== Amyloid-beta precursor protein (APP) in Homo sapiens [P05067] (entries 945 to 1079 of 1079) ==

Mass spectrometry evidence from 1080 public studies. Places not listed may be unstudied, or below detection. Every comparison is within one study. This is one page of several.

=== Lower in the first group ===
- human NGN3-inducible iPSC-derived neurons (NGN3m line) differentiated in culture | day 3 vs day 0 of doxycycline-induced NGN3 differentiation | 1.9× (n=3)
- human iPSC-derived (KOLF2.1J) neurons differentiated for 21 days | HSV-1 (MOI 0.1, 5 days) vs mock infection | 2× (n=3)
- human iPSC-derived (KOLF2.1J) neurons differentiated for 21 days | HSV-1 (MOI 1, 5 days) vs mock infection | 2.3× (n=3)
- human Ff-I01 iPSCs differentiated into hepatocyte-like cells in 2D culture | day 4 of differentiation vs day 0 iPSCs | 1.5× (n=2)
- human Ff-I01 iPSCs differentiated into hepatocyte-like cells in 2D culture | day 17 of differentiation vs day 0 iPSCs | 2.3× (n=2)
- human Ff-I01 iPSCs differentiated into hepatocyte-like cells in 2D culture | day 21 of differentiation vs day 0 iPSCs | 2.3× (n=3)
- human jejunal enteroids derived from adult stem cells | basal-out suspension culture vs Matrigel culture, both in differentiation medium for 6 days | 2.1× (n=4)
- human jejunal enteroids derived from adult stem cells | apical-out suspension culture vs Matrigel culture, both in differentiation medium for 6 days | 7.4× (n=4)
- human JMSU1 bladder cancer cells | erdafitinib-resistant vs parental | 1.7× (n=3)
- human K029A melanoma cells | pitavastatin plus GGPP vs pitavastatin alone, in BRAF-inhibitor resistant cells | 2.9× (n=3)
- fresh-frozen tumour tissue from patients with liver or bile duct cancers | hepatocellular carcinoma vs intrahepatic cholangiocarcinoma on normal liver | 2.5× (n=6)
- human LNCaP prostate cancer cells vs human RWPE-1 benign prostate epithelial cells | LNCaP prostate cancer cells vs benign RWPE-1 cells, both in MEM | 2.1× (n=3)
- human MCF-7 breast cancer cells | FGF2 (24 h) vs control | 1.5× (n=3)
- human MD55A3 melanoma cells | IFNγ (250 U/ml, 48 h) vs untreated | 11× (n=2)
- human MDA-MB-231 breast cancer cells | Melbourne Medium vs conventional DMEM, both in 2D culture | 4.8× (n=4)
- human MDA-MB-231 breast cancer cells | actinomycin D (18 h) vs untreated | 1.5× (n=5)
- human MM1.S multiple myeloma cells | dexamethasone vs solvent control | 1.5× (n=4)
- human MM1.S multiple myeloma cells | dexamethasone plus spironolactone 10 µM vs solvent control | 1.7× (n=4)
- human MM.1S multiple myeloma cells | E14 (1 µM, 18 h) vs DMSO | 1.6× (n=4)
- 3D neural stem cell spheroids derived from human SBAD2 iPSCs by neural induction vs human SBAD2 induced pluripotent stem cells | day 21 neural stem cells vs day 0 iPSCs | 2.8× (n=5)
- human high-grade serous ovarian cancer cells | MEK inhibitor (72 h) vs DMSO | 1.6× (n=3)
- human PANC-1 pancreatic carcinoma cells | vvDD-IL15 vaccinia virus infection vs mock | 1.4× (n=4)
- human PANC-1 pancreatic carcinoma cells | vvDD-IL2 vaccinia virus infection vs mock | 1.3× (n=4)
- conditioned medium of human pancreatic stellate cells | SHP099 vs DMSO | 1.6× (n=3)
- human POE Ewing sarcoma cells with doxycycline-inducible EWSR1-FLI1 shRNA | doxycycline-induced EWSR1-FLI1 knockdown vs untreated | 1.6× (n=3)
- primary human hepatocytes in culture | diclofenac (6 h) vs untreated | 1.8× (n=3)
- human RD embryonal rhabdomyosarcoma cells | STAU1 knockdown vs control | 2× (n=3)
- human ReNcell neural stem cells differentiated into neurons | day 3 vs day 0 of neuronal induction, 3D culture | 1.6× (n=2)
- human ReNcell neural stem cells differentiated into neurons | day 8 vs day 0 of neuronal induction, 3D culture | 1.5× (n=2)
- human ReNcell neural stem cells differentiated into neurons | day 18 vs day 0 of neuronal induction, 3D culture | 1.5× (n=2)
- human induced pluripotent stem cell-derived retinal pigment epithelium monolayers | 12 h after enzymatic dissociation vs undissociated monolayer | 2.1× (n=3)
- human induced pluripotent stem cell-derived retinal pigment epithelium monolayers | 48 h after enzymatic dissociation vs undissociated monolayer | 2× (n=3)
- human RPE1 cells arrested in G1 with palbociclib | palbociclib alone (enlarged) vs palbociclib plus Torin1 for 6 days | 1.5× (n=3)
- human SEM B-cell acute lymphoblastic leukemia cells carrying an auxin-inducible degron on CTCF | CTCF degradation by IAA (12 h) vs untreated | 1.8× (n=3)
- human SEM B-cell acute lymphoblastic leukemia cells carrying an auxin-inducible degron on CTCF | CTCF degradation by IAA (24 h) vs untreated | 2.2× (n=3)
- human SEM B-cell acute lymphoblastic leukemia cells carrying an auxin-inducible degron on CTCF | CTCF degradation by IAA (48 h) vs untreated | 2.2× (n=3)
- human SKBR3 cells | 10-fold excess cysteine vs complete medium (24 h) | 1.8× (n=3)
- human SW480 colorectal cancer cells | miR-497-5p mimic vs negative control mimic | 2.1× (n=3)
- human SW620 colorectal cancer cells | oxaliplatin vs untreated, both with OGT knockdown | quantified only in siOGT (n=3)
- culture supernatant of human THP-1 cells | TNF plus cycloheximide (24 h) vs before treatment | 3.2× (n=4)
- PMA-differentiated human THP-1 macrophages | MVA infection (4 h) vs mock-infected (4 h) | 1.6× (n=2)
- PMA-differentiated human THP-1 macrophages | MVA infection (12 h) vs mock-infected (12 h) | 1.7× (n=2)
- PMA-differentiated human THP-1 macrophages | MVA infection with cytosine arabinoside (12 h) vs mock-infected (12 h) | 1.6× (n=2)
- PMA-differentiated human THP-1 macrophages vs human THP-1 cells | PMA-differentiated M0 macrophages vs undifferentiated THP-1 monocytes | 2.1× (n=3)
- chromatin fraction of human U2OS cells | H2O2 (20 min) vs untreated | 1.8× (n=4)
- chromatin fraction of human U2OS cells | H2O2 (60 min) vs untreated | 3.3× (n=4)
- culture supernatant of human U937 cells | TNF plus Smac mimetic plus IDN-6556 (3 h) vs untreated | 2.4× (n=4)
- culture supernatant of human U937 cells | IDN-6556 added to TNF plus Smac mimetic (3 h) | 3.5× (n=4)
- culture supernatant of human U937 cells | TNF plus Smac mimetic plus IDN-6556 (7 h) vs untreated | 9× (n=4)
- culture supernatant of human U937 cells | IDN-6556 added to TNF plus Smac mimetic (7 h) | 4.6× (n=4)
- urine of adult people | CKD stage 5 vs healthy controls | 5.9× (n=6)
- urine of adult people | CKD stage 5 vs CKD stage 1 | 3.9× (n=9)
- urine of people in living kidney transplantation | recipients 4 weeks after transplantation vs donors before transplantation | 2.5× (n=23)
- urine of people in living kidney transplantation | recipients 1 year after transplantation vs donors before transplantation | 1.8× (n=4)
- vitreous humor of patients undergoing vitrectomy, depleted of abundant proteins | proliferative diabetic retinopathy vs idiopathic epiretinal membrane | 2.5× (n=4)
- vitreous humor of patients undergoing vitrectomy, depleted of abundant proteins | proliferative diabetic retinopathy vs age-related macular degeneration | 2.7× (n=3)
- laser-microdissected formalin-fixed post-mortem human brain tissue | MS chronic inactive lesion vs control white matter | 4.1× (n=3)

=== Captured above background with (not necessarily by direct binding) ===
- newly synthesized proteins enriched by click chemistry from culture medium of human A375 melanoma cells | AHA-labeled newly synthesized protein enrichment vs methionine-only negative control, both untreated | quantified only in AHA control (n=4)
- anti-HA pull-downs from human A549 cells expressing HA-tagged viral proteins | HA-SARS-CoV-2 ORF3 pull-down vs control pull-down | 7.1× (n=4)
- anti-HA pull-downs of ER-enriched post-mitochondrial fractions from human A549 cells | calnexin-HA pull-down vs untagged-cell pull-down, mock-infected | 2.6× (n=6)
- StcE E447D mucin pull-downs from human Capan-2 pancreatic cancer cell lysate vs human Capan-2 pancreatic cancer cell lysate | StcE E447D pull-down vs unenriched lysate | 230× (n=3)
- anti-FLAG pull-downs from human cells expressing FLAG-tagged constructs | RP11-433J24.5 microprotein pull-down vs FLAG control | 5.7× (n=3)
- RHBDL4 substrate-trap pull-downs from human cells | RHBDL4 Dap trap vs catalytically dead Ala RHBDL4 | quantified only in Dap trap (n=3)
- neutravidin pull-downs of clicked probe-labeled proteins from human epithelial cancer cells | x-alk-IAA probe with UV vs DMSO vehicle | quantified only in x-alk-IAA UV (n=4)
- neutravidin pull-downs of clicked probe-labeled proteins from human epithelial cancer cells | x-alk-IAA probe with UV vs without UV | quantified only in x-alk-IAA UV (n=4)
- neutravidin pull-downs of clicked probe-labeled proteins from human epithelial cancer cells | x-alk-TA probe with UV vs without UV | 11× (n=4)
- lysosome immunoprecipitates (LysoIP, HA-tagged) from patient-derived glioblastoma stem-like cells vs FLAG-tag control immunoprecipitates from patient-derived glioblastoma stem-like cells | HA lysosome IP vs FLAG control IP, both DMSO-treated | 4.3× (n=4)
- lysosome immunoprecipitates (LysoIP, HA-tagged) from patient-derived glioblastoma stem-like cells vs FLAG-tag control immunoprecipitates from patient-derived glioblastoma stem-like cells | HA lysosome IP vs FLAG control IP, both mepazine-treated | 8.8× (n=4)
- anti-FLAG pull-downs from human HaCaT keratinocytes expressing FLAG-tagged dengue virus envelope protein | wild-type envelope pull-down vs control pull-down | quantified only in HaCaT WT E (n=3)
- anti-FLAG pull-downs from human HaCaT keratinocytes expressing FLAG-tagged dengue virus envelope protein | E273T envelope pull-down vs control pull-down | quantified only in HaCaT E273T (n=3)
- click-chemistry biotin pull-downs of newly synthesized secreted proteins from human HCT116 cells | HPG-labelled pull-down vs methionine control pull-down, untreated, in 1% FBS | quantified only in HPG 1% FBS (n=2)
- streptavidin pull-downs from human Flp-In T-REx HEK293 cells expressing BirA* fusion proteins, treated with tetracycline and biotin | EPHB6-BirA*-FLAG pull-down vs YFP-BirA*-FLAG control | quantified only in EPHB6 bait (n=3)
- Strep-Tactin pull-downs from human HEK293 Jump-In cells expressing Strep-HA tagged bait | SLC6A8 wild-type pull-down vs GFP alone | 13× (n=2)
- lysosome immunoprecipitations from human 293T cells expressing tagged TMEM192 | TMEM192-3xHA vs TMEM192-2xFLAG IP, in parental cells | 19× (n=4)
- lysosome immunoprecipitations from human 293T cells expressing tagged TMEM192 | TMEM192-3xHA vs TMEM192-2xFLAG IP, in TECPR2 mutant cells | 8.8× (n=4)
- culture medium of human 293T cells | biotinylated glycoproteins vs non-biotinylated background, parental cells | 41× (n=4)
- culture medium of human 293T cells | biotinylated glycoproteins vs non-biotinylated background, TECPR2 mutant cells | 89× (n=4)
- streptavidin pull-downs of APEX2-biotinylated proteins from human HEK293T cells | late endosome/lysosome APEX2 (LAMTOR1) vs cytosolic APEX2 (NES) | 11× (n=3)
- streptavidin pull-downs of biotinylated proteins from human HEK293T cells transiently expressing APEX2 fusion proteins | GPER1-APEX2 proximity labelling vs APEX2-NES control | 22× (n=3)
- streptavidin pull-downs of biotinylated proteins from human HEK293T cells transiently expressing APEX2 fusion proteins | GPER1-APEX2 with estradiol vs APEX2-NES control | 15× (n=3)
- streptavidin pull-downs from ER membrane fractions of human HEK293T cells treated with oleic acid | TurboID-TMEM120A vs TurboID-NES | 11× (n=3)
- anti-FLAG pull-downs from human HEK293T cells | NUDT5 Y74F-3xFlag pull-down vs untagged control pull-down | 2.8× (n=3, technical repeats)
- anti-FLAG pull-downs from human Huh7 cells expressing FLAG-tagged dengue virus envelope protein | wild-type envelope pull-down vs control pull-down | quantified only in Huh7 WT E (n=3)
- anti-FLAG pull-downs from human Huh7 cells expressing FLAG-tagged dengue virus envelope protein | E273T envelope pull-down vs control pull-down | quantified only in Huh7 E273T (n=3)
- streptavidin pull-downs of newly synthesized extracellular matrix proteins from human NCI-H358 lung carcinoma cells grown in decellularized rat lung scaffolds | Ac4GalNAz-labelled pull-down vs vehicle (DMSO) pull-down | 4.9× (n=3)
- StcE E447D mucin pull-downs from human OVCAR-3 ovarian cancer cell lysate vs human OVCAR-3 ovarian cancer cell lysate | StcE E447D pull-down vs unenriched lysate | 200× (n=3)
- streptavidin pull-downs from human RCC4 clear cell renal carcinoma cells expressing TurboID fusions | HILPDA-TurboID pull-down vs NES-TurboID pull-down | quantified only in HILPDA bait (n=2)
- StcE E447D mucin pull-downs from human SK-BR-3 breast cancer cell lysate vs human SK-BR-3 breast cancer cell lysate | StcE E447D pull-down vs unenriched lysate | 3600× (n=3)
- streptavidin pull-downs of biotinylated proteins from human umbilical vein endothelial cells (HUVEC) | Rab27a-APEX2 pull-down vs NES-APEX2 pull-down | 2.4× (n=3)
- streptavidin pull-downs of biotinylated proteins from human umbilical vein endothelial cells (HUVEC) | Rab3b-APEX2 pull-down vs NES-APEX2 pull-down | 3× (n=3)

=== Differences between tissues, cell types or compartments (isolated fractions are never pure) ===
- Homo sapiens | embryonal carcinoma cells vs foreskin fibroblasts | 2.3× lower (n=3)
- Homo sapiens A549 cells | late vs early endosomes, infected without amphotericin B | 2.4× lower (n=3)
- guanidine-HCl extracts of thoracic aortic aneurysm tissue from patients | anion exchange late peak vs protein extract | 5.2× higher (n=4)
- guanidine-HCl extracts of thoracic aortic aneurysm tissue from patients | anion exchange early peak vs protein extract | 24× higher (n=3)
- guanidine-HCl extracts of thoracic aortic aneurysm tissue from patients | anion exchange late peak vs early peak | 2.4× lower (n=3)
- extracellular vesicles isolated by density gradient from postmortem brain tissue of individuals with Alzheimer's disease | density fraction 4 (endo-lysosomal-enriched EVs) vs fraction 1 (plasma membrane-enriched EVs) | 2× higher (n=8)
- Homo sapiens cardiac progenitor cells extracellular vesicles | P1 subpopulation vs unfractionated bulk sEVs | 51× lower (n=4)
- Homo sapiens cardiac progenitor cells extracellular vesicles | P2 subpopulation vs unfractionated bulk sEVs | 4.6× lower (n=4)
- Homo sapiens cardiac progenitor cells extracellular vesicles | P3 subpopulation vs unfractionated bulk sEVs | 4.5× higher (n=4)
- small extracellular vesicles from human cardiac progenitor cell cultures, SEC-separated | P1 vs P2 subpopulation | 9.9× lower (n=4)
- small extracellular vesicles from human cardiac progenitor cell cultures, SEC-separated | P3 vs P2 subpopulation | 22× higher (n=4)
- cortical brain tissue of healthy adult humans | isolated cerebral vessels vs bulk cortical tissue | 2.1× lower (n=4)
- Homo sapiens cerebrospinal fluid | extracellular vesicles vs input CSF | 4× lower (n=2, technical repeats)
- conditioned medium of human DiFi colorectal cancer cells | exomeres vs extracellular vesicle pellet, 2D culture | 13× higher (n=3)
- conditioned medium of human DiFi colorectal cancer cells | supermeres vs extracellular vesicle pellet, 2D culture | 23× higher (n=3)
- conditioned medium of human DiFi colorectal cancer cells | exomeres vs extracellular vesicle pellet, 3D culture | 2.1× higher (n=3)
- conditioned medium of human DiFi colorectal cancer cells | supermeres vs extracellular vesicle pellet, 3D culture | 3.1× higher (n=3); this study has 2 more such comparisons
- Homo sapiens | fibroblasts vs embryonic stem cells | 2.8× lower (n=3)
- Homo sapiens | foreskin fibroblasts vs HS980 embryonic stem cells | 1.3× lower (n=3)
- Homo sapiens | immortalized HCMEC/D3 cells vs primary HBMVEC | 2.6× lower (n=3)
- Homo sapiens | HCT116 vs HCT15 cells, both with BSA vehicle | 2.5× lower (n=6)
- human HEK293T cells expressing cleavable epitope-tagged REEP5 | microsomes vs cell lysate | 2× higher (n=3)
- human HEK293T cells expressing cleavable epitope-tagged SEC61b | microsomes vs cell lysate | 1.9× higher (n=3)
- Homo sapiens | hepatic stellate cells vs hepatocytes | 32× higher (n=3)
- Homo sapiens | HepG2 cells vs PH5CH hepatocytes | 2.1× lower (n=3)
- Homo sapiens | HT-29 cells vs iPSCs | 1.7× lower (n=3)
- Homo sapiens | Huh-7 Lunet hepatoma cells vs HEK293 cells | quantified only in Huh-7 Lunet (n=4)
- Homo sapiens | HUVECs vs iPSCs | 2× higher (n=3)
- Homo sapiens | hiPS cells vs HEK293 cells, both carrying inducible KRAB-dCas9 | 5.8× higher (n=3)
- Homo sapiens | KURAMOCHI vs OVSAHO cells | 3.1× higher (n=6)
- Homo sapiens | KURAMOCHI vs NIHOVCAR3 cells | 2.3× higher (n=6)
- Homo sapiens | KURAMOCHI vs CAOV3 cells | 2.5× higher (n=6)
- sorted cells of the IDH1-mutant astrocytoma-derived line LGG275 after growth factor withdrawal | CD44-negative GLAST-negative oligodendrocyte-like cells vs CD44-positive GLAST-positive astrocyte-like cells | 2.5× lower (n=3)
- Homo sapiens | liver sinusoidal endothelial cells vs hepatocytes | 21× higher (n=3)
- serum-free conditioned medium of human MRC5 lung fibroblasts | extracellular vesicle fraction vs soluble factor fraction | 3× lower (n=5)
- Homo sapiens | hSYN1::dTomato+ neurons vs SOX2::EGFP+ progenitors at day 40 | 1.6× higher (n=3)
- Homo sapiens | hSYN1::dTomato+ neurons vs SOX2::EGFP+ progenitors at day 60 | 1.6× higher (n=3)
- Homo sapiens | skull vs pelvis | 1.9× higher (n=15)
- Homo sapiens | skull vs vertebra | 1.7× higher (n=15)
- Homo sapiens | subacromial bursa vs supraspinatus tendon | 1.8× lower (n=7)
- laser-microdissected formalin-fixed post-mortem human brain tissue | white matter vs cortex in control brain | 2.1× higher (n=3)

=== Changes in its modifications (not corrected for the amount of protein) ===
- S441 phosphorylation (P05067): human pancreatic ductal adenocarcinoma cells | copanlisib plus subasumstat (24 h) vs vehicle control (24 h) | 2.5× higher (n=3)
- S441 phosphorylation (P05067): human pluripotent stem cells differentiating into cerebral organoids | 1 day vs 0 min of differentiation | 2.2× lower (n=4)
- S441 phosphorylation (P05067): human pluripotent stem cells differentiating into cerebral organoids | 4 days vs 0 min of differentiation | 4× lower (n=4)
- S441 phosphorylation (P05067): human pluripotent stem cells differentiating into cerebral organoids | 8 days vs 0 min of differentiation | 3.3× lower (n=4)